APZ42_019517 (Vacuolar proton pump subunit B) in Daphnia magna

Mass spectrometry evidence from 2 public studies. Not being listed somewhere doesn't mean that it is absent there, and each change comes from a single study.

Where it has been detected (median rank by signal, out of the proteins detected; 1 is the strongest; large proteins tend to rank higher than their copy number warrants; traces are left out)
gut [#54 of 5000 (1 study)]
whole body [#120 of 4400 (1 study)]
whole organism [#100 of 2300 (1 study)]